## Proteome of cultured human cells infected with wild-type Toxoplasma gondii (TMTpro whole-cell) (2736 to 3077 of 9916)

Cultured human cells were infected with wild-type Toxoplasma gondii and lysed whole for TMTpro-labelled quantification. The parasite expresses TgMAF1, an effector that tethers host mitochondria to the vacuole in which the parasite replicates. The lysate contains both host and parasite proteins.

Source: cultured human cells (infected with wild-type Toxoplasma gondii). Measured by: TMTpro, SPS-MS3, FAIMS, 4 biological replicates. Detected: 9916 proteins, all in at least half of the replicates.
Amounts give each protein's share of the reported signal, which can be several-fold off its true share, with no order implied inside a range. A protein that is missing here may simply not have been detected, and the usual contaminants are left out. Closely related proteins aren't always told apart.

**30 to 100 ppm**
AATF (Protein AATF) from Homo sapiens; AIP (AH receptor-interacting protein) from Homo sapiens; AKAP9 (A-kinase anchor protein 9) from Homo sapiens; ALDH1L2 (Mitochondrial 10-formyltetrahydrofolate dehydrogenase) from Homo sapiens; ALKBH5 (RNA demethylase ALKBH5) from Homo sapiens; ANAPC7 (Anaphase-promoting complex subunit 7) from Homo sapiens; AP1B1 (AP-1 complex subunit beta-1) from Homo sapiens; AQR (RNA helicase aquarius) from Homo sapiens; ARPC2 (Actin-related protein 2/3 complex subunit 2) from Homo sapiens; ARPC3 (Actin-related protein 2/3 complex subunit 3) from Homo sapiens; ASNS (Asparagine synthetase [glutamine-hydrolyzing]) from Homo sapiens; ATP13A1 (Endoplasmic reticulum transmembrane helix translocase) from Homo sapiens; ATP1B3 (Sodium/potassium-transporting ATPase subunit beta-3) from Homo sapiens; ATP5PF (ATP synthase peripheral stalk subunit F6, mitochondrial) from Homo sapiens.
ATP6V0A1 (V-type proton ATPase 116 kDa subunit a 1) from Homo sapiens; CAPZA1 (F-actin-capping protein subunit alpha-1) from Homo sapiens; CBX8 (Chromobox protein homolog 8) from Homo sapiens; CCDC59 (Thyroid transcription factor 1-associated protein 26) from Homo sapiens; CHMP2A (Charged multivesicular body protein 2a) from Homo sapiens; CMPK1 (UMP-CMP kinase) from Homo sapiens; CNDP2 (Cytosolic non-specific dipeptidase) from Homo sapiens; COL1A1 (Collagen alpha-1(I) chain) from Homo sapiens; COL4A2 (Collagen alpha-2(IV) chain) from Homo sapiens; COPS4 (COP9 signalosome complex subunit 4) from Homo sapiens; COX6B1 (Cytochrome c oxidase subunit 6B1) from Homo sapiens; COX7C (Cytochrome c oxidase subunit 7C, mitochondrial) from Homo sapiens; CSNK2A1/CSNK2A3 (Casein kinase II subunit alpha) from Homo sapiens; CYB5R3 (NADH-cytochrome b5 reductase 3) from Homo sapiens.
DBT (Lipoamide acyltransferase component of branched-chain alpha-keto acid dehydrogenase complex, mitochondrial) from Homo sapiens; DCTN4 (Dynactin subunit 4) from Homo sapiens; DCXR (L-xylulose reductase) from Homo sapiens; DECR1 (2,4-dienoyl-CoA reductase [(3E)-enoyl-CoA-producing], mitochondrial) from Homo sapiens; DIS3 (Exosome complex exonuclease RRP44) from Homo sapiens; DLGAP5 (Disks large-associated protein 5) from Homo sapiens; DNAJB12 (DnaJ (Hsp40) homolog, subfamily B, member 12, isoform CRA_c) from Homo sapiens; DNAJB4 (DnaJ homolog subfamily B member 4) from Homo sapiens; DRG1 (Developmentally-regulated GTP-binding protein 1) from Homo sapiens; DUSP11 (RNA/RNP complex-1-interacting phosphatase) from Homo sapiens; ECHDC1 (Ethylmalonyl-CoA decarboxylase) from Homo sapiens; EIF3L (Eukaryotic translation initiation factor 3 subunit L) from Homo sapiens; ELOB (Elongin-B) from Homo sapiens; EMG1 (Ribosomal RNA small subunit methyltransferase NEP1) from Homo sapiens.
ERH (Enhancer of rudimentary homolog) from Homo sapiens; EWSR1 (RNA-binding protein EWS) from Homo sapiens; EXD2 (Exonuclease 3'-5' domain-containing protein 2) from Homo sapiens; EXOSC1 (Exosome complex component CSL4) from Homo sapiens; EXOSC2 (Exosome complex component RRP4) from Homo sapiens; EXOSC4 (Exosome complex component RRP41) from Homo sapiens; FAM120A (Constitutive coactivator of PPAR-gamma-like protein 1) from Homo sapiens; FAM210A (Protein FAM210A) from Homo sapiens; FDX2 (Ferredoxin-2, mitochondrial) from Homo sapiens; FKBP11 (Peptidyl-prolyl cis-trans isomerase FKBP11) from Homo sapiens; FLOT2 (Flotillin-2) from Homo sapiens; FYTTD1 (UAP56-interacting factor) from Homo sapiens; GAR1 (H/ACA ribonucleoprotein complex subunit 1) from Homo sapiens; GLRX3 (Glutaredoxin-3) from Homo sapiens.
GOLGA5 (Golgin subfamily A member 5) from Homo sapiens; GOPC (Golgi-associated PDZ and coiled-coil motif-containing protein) from Homo sapiens; GPX4 (Phospholipid hydroperoxide glutathione peroxidase GPX4) from Homo sapiens; GRPEL2 (GrpE protein homolog 2, mitochondrial) from Homo sapiens; GSR (Glutathione reductase, mitochondrial) from Homo sapiens; H1-4/H1-3 (Histone H1.4) from Homo sapiens; HELLS (Lymphoid-specific helicase) from Homo sapiens; HIBCH (3-hydroxyisobutyryl-CoA hydrolase, mitochondrial) from Homo sapiens; HINT2 (Adenosine 5'-monophosphoramidase HINT2) from Homo sapiens; HLA-A (HLA class I histocompatibility antigen, A alpha chain) from Homo sapiens; HMGCS1 (Hydroxymethylglutaryl-CoA synthase, cytoplasmic) from Homo sapiens; HSP90AB2P (Putative heat shock protein HSP 90-beta 2) from Homo sapiens; HSPA6/HSPA7 (Heat shock 70 kDa protein 6) from Homo sapiens; HTATSF1 (17S U2 SnRNP complex component HTATSF1) from Homo sapiens.
ISY1 (Pre-mRNA-splicing factor ISY1 homolog) from Homo sapiens; IVD (Isovaleryl-CoA dehydrogenase, mitochondrial) from Homo sapiens; KIDINS220 (Kinase D-interacting substrate of 220 kDa) from Homo sapiens; KMT2D (Histone-lysine N-methyltransferase 2D) from Homo sapiens; KNL1 (Outer kinetochore KNL1 complex subunit KNL1) from Homo sapiens; LGMN (Legumain) from Homo sapiens; LMAN1 (Protein ERGIC-53) from Homo sapiens; LSG1 (Large subunit GTPase 1 homolog) from Homo sapiens; LSM2 (U6 snRNA-associated Sm-like protein LSm2) from Homo sapiens; MACROD1 (ADP-ribose glycohydrolase MACROD1) from Homo sapiens; MAD1L1 (Mitotic spindle assembly checkpoint protein MAD1) from Homo sapiens; MAK16 (Protein MAK16 homolog) from Homo sapiens; MAN2A1 (Alpha-mannosidase 2) from Homo sapiens; MAP7 (Ensconsin) from Homo sapiens.
MARCKSL1 (MARCKS-related protein) from Homo sapiens; MCUR1 (Mitochondrial calcium uniporter regulator 1) from Homo sapiens; MEAF6 (Chromatin modification-related protein MEAF6) from Homo sapiens; MED17 (Mediator of RNA polymerase II transcription subunit 17) from Homo sapiens; METTL1 (tRNA (guanine-N(7)-)-methyltransferase) from Homo sapiens; MGAT1 (Alpha-1,3-mannosyl-glycoprotein 2-beta-N-acetylglucosaminyltransferase) from Homo sapiens; MICOS13 (MICOS complex subunit MIC13) from Homo sapiens; MMGT1 (ER membrane protein complex subunit 5) from Homo sapiens; MPST (3-mercaptopyruvate sulfurtransferase) from Homo sapiens; MRC2 (C-type mannose receptor 2) from Homo sapiens; MRFAP1 (MORF4 family-associated protein 1) from Homo sapiens; MRPL17 (Large ribosomal subunit protein bL17m) from Homo sapiens; MRPL37 (Large ribosomal subunit protein mL37) from Homo sapiens; MRPL57 (Large ribosomal subunit protein mL63) from Homo sapiens.
MTERF3 (Transcription termination factor 3, mitochondrial) from Homo sapiens; NAMPT (Nicotinamide phosphoribosyltransferase) from Homo sapiens; NARS1 (Asparagine--tRNA ligase, cytoplasmic) from Homo sapiens; NCAPD2 (Condensin complex subunit 1) from Homo sapiens; NCS1 (Neuronal calcium sensor 1) from Homo sapiens; NDUFS5 (NADH dehydrogenase [ubiquinone] iron-sulfur protein 5) from Homo sapiens; NELFA (Negative elongation factor A) from Homo sapiens; NIP7 (60S ribosome subunit biogenesis protein NIP7 homolog) from Homo sapiens; NIT2 (Omega-amidase NIT2) from Homo sapiens; NOTCH2 (Neurogenic locus notch homolog protein 2) from Homo sapiens; NPC1 (NPC intracellular cholesterol transporter 1) from Homo sapiens; NUDT5 (ADP-sugar pyrophosphatase) from Homo sapiens; NUSAP1 (Nucleolar and spindle-associated protein 1) from Homo sapiens; OSBP (Oxysterol-binding protein 1) from Homo sapiens.
PACSIN3 (Protein kinase C and casein kinase substrate in neurons protein 3) from Homo sapiens; PBX1 (Pre-B-cell leukemia transcription factor 1) from Homo sapiens; PDCD5 (Programmed cell death protein 5) from Homo sapiens; PHPT1 (14 kDa phosphohistidine phosphatase) from Homo sapiens; PLK1 (Serine/threonine-protein kinase PLK1) from Homo sapiens; PLS3 (Plastin-3) from Homo sapiens; POGLUT2 (Protein O-glucosyltransferase 2) from Homo sapiens; PPFIA1 (Liprin-alpha-1) from Homo sapiens; PPP1R18 (Phostensin) from Homo sapiens; PPP1R9B (Neurabin-2) from Homo sapiens; PREB (Guanine nucleotide-exchange factor SEC12) from Homo sapiens; PSD1mt (Phosphatidylserine decarboxylase proenzyme 1, mitochondrial) from Toxoplasma gondii; PSMD12 (26S proteasome non-ATPase regulatory subunit 12) from Homo sapiens; PTGES3 (Prostaglandin E synthase 3) from Homo sapiens.
PTRH1 (Peptidyl-tRNA hydrolase) from Homo sapiens; RAB14 (Ras-related protein Rab-14) from Homo sapiens; RAB6A (Ras-related protein Rab-6A) from Homo sapiens; RACGAP1 (Rac GTPase-activating protein 1) from Homo sapiens; RAI1 (Retinoic acid-induced protein 1) from Homo sapiens; RBBP6 (E3 ubiquitin-protein ligase RBBP6) from Homo sapiens; RBM12B (RNA-binding protein 12B) from Homo sapiens; RCL1 (RNA 3'-terminal phosphate cyclase-like protein) from Homo sapiens; RING1 (E3 ubiquitin-protein ligase RING1) from Homo sapiens; RPAP3 (RNA polymerase II-associated protein 3) from Homo sapiens; RPRD1B (Regulation of nuclear pre-mRNA domain-containing protein 1B) from Homo sapiens; RPS24 (Small ribosomal subunit protein eS24) from Homo sapiens; RRM1 (Ribonucleoside-diphosphate reductase large subunit) from Homo sapiens; RSF1 (Remodeling and spacing factor 1) from Homo sapiens.
RTF1 (RNA polymerase-associated protein RTF1 homolog) from Homo sapiens; SCAF1 (Splicing factor, arginine/serine-rich 19) from Homo sapiens; SCARB1 (Scavenger receptor class B member 1) from Homo sapiens; SEC31A (Protein transport protein Sec31A) from Homo sapiens; SLBP (Histone RNA hairpin-binding protein) from Homo sapiens; SLC27A4 (Long-chain fatty acid transport protein 4) from Homo sapiens; SNX6 (Sorting nexin-6) from Homo sapiens; SORBS2 (Sorbin and SH3 domain-containing protein 2) from Homo sapiens; SRSF11 (Serine/arginine-rich splicing factor 11) from Homo sapiens; STAM (Signal transducing adapter molecule 1) from Homo sapiens; SUGP1 (SURP and G-patch domain-containing protein 1) from Homo sapiens; TAPBP (Tapasin) from Homo sapiens; TARS1 (Threonine--tRNA ligase 1, cytoplasmic) from Homo sapiens; TGGT1_201180A (Transmembrane protein) from Toxoplasma gondii.
TGGT1_202620 (Transmembrane protein) from Toxoplasma gondii; TGGT1_202760 (Uncharacterized protein) from Toxoplasma gondii; TGGT1_202900 (Zinc finger (CCCH type) motif-containing protein) from Toxoplasma gondii; TGGT1_204280 (Putative cell-cycle-associated protein kinase DYRK) from Toxoplasma gondii; TGGT1_204410 (Endonuclease/exonuclease/phosphatase family protein) from Toxoplasma gondii; TGGT1_206450 (Putative autophagy-related cysteine peptidase atg4) from Toxoplasma gondii; TGGT1_207170 (Transmembrane protein) from Toxoplasma gondii; TGGT1_207990 (Putative rRNA methyltransferase) from Toxoplasma gondii; TGGT1_208500 (Protein phosphatase 2C domain-containing protein) from Toxoplasma gondii; TGGT1_208580 (DNA ligase) from Toxoplasma gondii; TGGT1_209000 (HECT-domain (Ubiquitin-transferase) domain-containing protein) from Toxoplasma gondii; TGGT1_209720 (TMEM205-like domain-containing protein) from Toxoplasma gondii; TGGT1_209870 (HAD hydrolase, family IIA protein) from Toxoplasma gondii; TGGT1_210370 (RNA helicase-1) from Toxoplasma gondii.
TGGT1_214140 (Uncharacterized protein) from Toxoplasma gondii; TGGT1_215420 (SNARE protein) from Toxoplasma gondii; TGGT1_216060 (Transmembrane protein) from Toxoplasma gondii; TGGT1_217000 (Uncharacterized protein) from Toxoplasma gondii; TGGT1_218220 (Cyclin-dependent kinase 2 homolog) from Toxoplasma gondii; TGGT1_218420 (WD domain, G-beta repeat-containing protein) from Toxoplasma gondii; TGGT1_218540 (Putative peptidase S15) from Toxoplasma gondii; TGGT1_218590 (Protein phosphatase 2C domain-containing protein) from Toxoplasma gondii; TGGT1_219280 (Actin like protein ALP1) from Toxoplasma gondii; TGGT1_219440 (Cleavage and polyadenylation specificity factor subunit 2) from Toxoplasma gondii; TGGT1_219790A (Pre-mRNA processing factor PRP3) from Toxoplasma gondii; TGGT1_220510 (Uncharacterized protein) from Toxoplasma gondii; TGGT1_221610 (ubiquitinyl hydrolase 1) from Toxoplasma gondii; TGGT1_221870 (Uncharacterized protein) from Toxoplasma gondii.
TGGT1_222840 (Ser/Thr phosphatase family protein) from Toxoplasma gondii; TGGT1_223110 (Glycolipid transfer protein GLTP) from Toxoplasma gondii; TGGT1_223540 (Importin-beta N-terminal domain-containing protein) from Toxoplasma gondii; TGGT1_223620 (Putative SNARE protein) from Toxoplasma gondii; TGGT1_223680 (Ubiquitin family protein) from Toxoplasma gondii; TGGT1_223930 (RNA recognition motif-containing protein) from Toxoplasma gondii; TGGT1_224530 (Alveolin domain containing intermediate filament IMC5) from Toxoplasma gondii; TGGT1_224720 (SPOC domain-containing protein) from Toxoplasma gondii; TGGT1_225000 (Enhancer of polycomb-like protein) from Toxoplasma gondii; TGGT1_225320 (Transmembrane protein) from Toxoplasma gondii; TGGT1_225540 (Uncharacterized protein) from Toxoplasma gondii; TGGT1_225790 (PDI family protein) from Toxoplasma gondii; TGGT1_226220 (Alveolin domain containing intermediate filament IMC9) from Toxoplasma gondii; TGGT1_226420 (Peptidase family M3 protein) from Toxoplasma gondii.
TGGT1_226590 (Putative cytochrome C oxidase subunit IIa) from Toxoplasma gondii; TGGT1_226680 (Uncharacterized protein) from Toxoplasma gondii; TGGT1_227610 (TRAPPC10/Trs130 N-terminal domain-containing protein) from Toxoplasma gondii; TGGT1_227800 (EF hand domain-containing protein) from Toxoplasma gondii; TGGT1_227900 (AP2 domain transcription factor AP2X-1) from Toxoplasma gondii; TGGT1_228400 (WD domain, G-beta repeat-containing protein) from Toxoplasma gondii; TGGT1_228660 (Sec7 domain-containing protein) from Toxoplasma gondii; TGGT1_229210 (Putative small nuclear ribonucleoprotein polypeptide A) from Toxoplasma gondii; TGGT1_229420 (Putative cytochrome c) from Toxoplasma gondii; TGGT1_229940 (peptidylprolyl isomerase) from Toxoplasma gondii; TGGT1_230400 (Rhodanese domain-containing protein) from Toxoplasma gondii; TGGT1_230850 (Uncharacterized protein) from Toxoplasma gondii; TGGT1_231100 (Transmembrane protein) from Toxoplasma gondii; TGGT1_233190 (SKIP/SNW domain-containing protein) from Toxoplasma gondii.
TGGT1_233340 (Uncharacterized protein) from Toxoplasma gondii; TGGT1_233870 (Uncharacterized protein) from Toxoplasma gondii; TGGT1_234560 (Uncharacterized protein) from Toxoplasma gondii; TGGT1_236920 (DSS1/SEM1 family protein) from Toxoplasma gondii; TGGT1_237010 (RAP domain-containing protein) from Toxoplasma gondii; TGGT1_237230 (Transmembrane protein) from Toxoplasma gondii; TGGT1_237820 (IMC sub-compartment protein ISP2) from Toxoplasma gondii; TGGT1_238100 (Transmembrane protein) from Toxoplasma gondii; TGGT1_239610 (Transmembrane protein) from Toxoplasma gondii; TGGT1_239630 (Cytidine and deoxycytidylate deaminase zinc-binding region domain-containing protein) from Toxoplasma gondii; TGGT1_240870 (AP complex subunit beta) from Toxoplasma gondii; TGGT1_241240 (Transmembrane protein) from Toxoplasma gondii; TGGT1_242020 (mannosyl-oligosaccharide glucosidase) from Toxoplasma gondii; TGGT1_243620 (Breast carcinoma amplified sequence protein 2) from Toxoplasma gondii.
TGGT1_244250 (Uncharacterized protein) from Toxoplasma gondii; TGGT1_245500 (Dipeptidyl peptidase iv (Dpp iv) n-terminal region domain-containing protein) from Toxoplasma gondii; TGGT1_246030 (Mediator complex subunit MED17) from Toxoplasma gondii; TGGT1_246500 (Surp module domain-containing protein) from Toxoplasma gondii; TGGT1_246740 (Dynamitin) from Toxoplasma gondii; TGGT1_246930 (Calmodulin) from Toxoplasma gondii; TGGT1_248400 (Lactoylglutathione lyase) from Toxoplasma gondii; TGGT1_249260 (Cyclin-dependent kinase 2 homolog) from Toxoplasma gondii; TGGT1_249300 (Transmembrane protein) from Toxoplasma gondii; TGGT1_249860 (Centrosomal protein) from Toxoplasma gondii; TGGT1_249970 (Uncharacterized protein) from Toxoplasma gondii; TGGT1_251630 (Vacuolar zinc transporter TgZnT) from Toxoplasma gondii; TGGT1_252360 (non-specific serine/threonine protein kinase) from Toxoplasma gondii; TGGT1_254300 (Uncharacterized protein) from Toxoplasma gondii.
TGGT1_254410 (Protein phosphatase) from Toxoplasma gondii; TGGT1_255420 (Immune mapped protein 2 N-terminal domain-containing protein) from Toxoplasma gondii; TGGT1_255510 (Ankyrin repeat-containing protein) from Toxoplasma gondii; TGGT1_257070 (Major ampullate spidroin 2) from Toxoplasma gondii; TGGT1_257490 (Prefoldin subunit 3) from Toxoplasma gondii; TGGT1_258030 (DNA polymerase) from Toxoplasma gondii; TGGT1_258730 (Transmembrane protein) from Toxoplasma gondii; TGGT1_259040 (Transmembrane protein) from Toxoplasma gondii; TGGT1_259980 (DnaJ domain-containing protein) from Toxoplasma gondii; TGGT1_261050 (Ribosomal RNA-processing protein 44) from Toxoplasma gondii; TGGT1_261440 (ARM repeats containing protein) from Toxoplasma gondii; TGGT1_261460 (FACT complex subunit SSRP1) from Toxoplasma gondii; TGGT1_262560 (Transmembrane protein) from Toxoplasma gondii; TGGT1_263420 (Ubiquitin-specific protease USP4) from Toxoplasma gondii.
TGGT1_264060 (PCI domain-containing protein) from Toxoplasma gondii; TGGT1_264640 (Bromodomain-containing protein) from Toxoplasma gondii; TGGT1_264780 (UDP-N-acetylglucosamine diphosphorylase) from Toxoplasma gondii; TGGT1_267390 (DNA-directed RNA polymerase I RPAC1) from Toxoplasma gondii; TGGT1_269010 (AP2 domain transcription factor AP2VIII-7) from Toxoplasma gondii; TGGT1_270830 (Small nuclear ribonucleoprotein Sm D2) from Toxoplasma gondii; TGGT1_271740 (Zinc finger PHD-type domain-containing protein) from Toxoplasma gondii; TGGT1_272770 (Uncharacterized protein) from Toxoplasma gondii; TGGT1_273070 (Putative GTPase activating protein for adp ribosylation factor) from Toxoplasma gondii; TGGT1_276990 (Cytochrome b5 family heme/steroid binding domain-containing protein) from Toxoplasma gondii; TGGT1_278540 (Uncharacterized protein) from Toxoplasma gondii; TGGT1_279400 (Putative glutaredoxin) from Toxoplasma gondii; TGGT1_280490 (RING-type E3 ubiquitin transferase) from Toxoplasma gondii; TGGT1_280710 (Proteasome subunit beta) from Toxoplasma gondii.
TGGT1_282170 (CRAL/TRIO domain protein) from Toxoplasma gondii; TGGT1_283830 (inorganic diphosphatase) from Toxoplasma gondii; TGGT1_285650 (Uncharacterized protein) from Toxoplasma gondii; TGGT1_286160B (Non-specific serine/threonine protein kinase) from Toxoplasma gondii; TGGT1_286440 (Malic enzyme) from Toxoplasma gondii; TGGT1_286790 (Nuclear factor NF2) from Toxoplasma gondii; TGGT1_287170 (Uncharacterized protein) from Toxoplasma gondii; TGGT1_289310 (Cullin family protein) from Toxoplasma gondii; TGGT1_289750 (Ribosomal-ubiquitin protein RPL40) from Toxoplasma gondii; TGGT1_290340 (HEAT repeat-containing protein) from Toxoplasma gondii; TGGT1_290620 (Uncharacterized protein) from Toxoplasma gondii; TGGT1_291820 (RNA helicase (UPF2 interacting domain) protein) from Toxoplasma gondii; TGGT1_292120 (Membrane occupation and recognition nexus protein MORN2) from Toxoplasma gondii; TGGT1_293000 (Phosphodiesterase) from Toxoplasma gondii.
TGGT1_294420 (Programmed cell death protein 2, c-terminal domain-containing protein) from Toxoplasma gondii; TGGT1_294440 (NOL1/NOP2/sun family protein) from Toxoplasma gondii; TGGT1_299110 (Cleft lip and palate transmembrane protein 1 (Clptm1) protein) from Toxoplasma gondii; TGGT1_301120 (Acetyl-CoA acetyltransferase) from Toxoplasma gondii; TGGT1_305240 (XPA binding protein 2 family protein) from Toxoplasma gondii; TGGT1_305450 (Acetyltransferase, GNAT family protein) from Toxoplasma gondii; TGGT1_305560 (Vps51/Vps67 protein) from Toxoplasma gondii; TGGT1_305770 (ABC transporter, ATP-binding domain-containing protein) from Toxoplasma gondii; TGGT1_305860 (Calcium-dependent protein kinase 1) from Toxoplasma gondii; TGGT1_306600 (RNA recognition motif-containing protein) from Toxoplasma gondii; TGGT1_308050 (Thioredoxin domain-containing protein) from Toxoplasma gondii; TGGT1_308870 (C3H1-type domain-containing protein) from Toxoplasma gondii; TGGT1_309200 (Zinc finger (CCCH type) motif-containing protein) from Toxoplasma gondii; TGGT1_309800 (RNA recognition motif-containing protein) from Toxoplasma gondii.
TGGT1_309930 (Alpha-galactosidase) from Toxoplasma gondii; TGGT1_309950 (NLE (NUC135) domain-containing protein) from Toxoplasma gondii; TGGT1_310290 (Regulator of chromosome condensation (RCC1) repeat-containing protein) from Toxoplasma gondii; TGGT1_310460 (Rab6) from Toxoplasma gondii; TGGT1_311750 (Mago binding protein) from Toxoplasma gondii; TGGT1_312050 (Putative small GTPase Rab2) from Toxoplasma gondii; TGGT1_312280 (RNA helicase) from Toxoplasma gondii; TGGT1_312960 (Nucleolar protein 16) from Toxoplasma gondii; TGGT1_313100 (signal-recognition-particle GTPase) from Toxoplasma gondii; TGGT1_313400 (DnaJ domain-containing protein) from Toxoplasma gondii; TGGT1_313430 (Nucleoporin FG repeat region protein) from Toxoplasma gondii; TGGT1_313440 (Transmembrane protein) from Toxoplasma gondii; TGGT1_314780 (Myosin G) from Toxoplasma gondii; TGGT1_316350 (Ribosomal RNA-processing protein 14/surfeit locus protein 6 C-terminal domain-containing protein) from Toxoplasma gondii.
TGGT1_316540 (IMC sub-compartment protein ISP3) from Toxoplasma gondii; TGGT1_320300 (Putative SWI2/SNF2 Brahma) from Toxoplasma gondii; TGGT1_320480 (Rab11b) from Toxoplasma gondii; TGGT1_321410 (Transmembrane protein) from Toxoplasma gondii; TGGT1_321530 (Cathepsin CPL) from Toxoplasma gondii; THOC3 (THO complex subunit 3) from Homo sapiens; TM9SF4 (Transmembrane 9 superfamily member 4) from Homo sapiens; TMEM43 (Transmembrane protein 43) from Homo sapiens; TMSB10 (Thymosin beta-10) from Homo sapiens; TPD52L2 (Tumor protein D54) from Homo sapiens; TRIAP1 (TP53-regulated inhibitor of apoptosis 1) from Homo sapiens; TRPS1 (Zinc finger transcription factor Trps1) from Homo sapiens; TRUB2 (Pseudouridylate synthase TRUB2, mitochondrial) from Homo sapiens; TTC9C (Tetratricopeptide repeat protein 9C) from Homo sapiens.
TUBA1B (Tubulin alpha-1B chain) from Homo sapiens; UBA2 (SUMO-activating enzyme subunit 2) from Homo sapiens; UBAP2L (Ubiquitin-associated protein 2-like) from Homo sapiens; UBE2M (NEDD8-conjugating enzyme Ubc12) from Homo sapiens; UBE2S (Ubiquitin-conjugating enzyme E2 S) from Homo sapiens; UGDH (UDP-glucose 6-dehydrogenase) from Homo sapiens; USP5 (Ubiquitin carboxyl-terminal hydrolase 5) from Homo sapiens; UTP4 (U3 small nucleolar RNA-associated protein 4 homolog) from Homo sapiens; VBP1 (Prefoldin subunit 3) from Homo sapiens; VIRMA (Protein virilizer homolog) from Homo sapiens; WDR3 (WD repeat-containing protein 3) from Homo sapiens; WDR33 (pre-mRNA 3' end processing protein WDR33) from Homo sapiens; WDR36 (WD repeat-containing protein 36) from Homo sapiens; WDR46 (WD repeat-containing protein 46) from Homo sapiens.
WRNIP1 (ATPase WRNIP1) from Homo sapiens; YTHDC1 (YTH domain-containing protein 1) from Homo sapiens; ZMYM3 (Zinc finger MYM-type protein 3) from Homo sapiens; ZMYM4 (Zinc finger MYM-type protein 4) from Homo sapiens; ZNF593 (Zinc finger protein 593) from Homo sapiens; ZRANB2 (Zinc finger Ran-binding domain-containing protein 2) from Homo sapiens.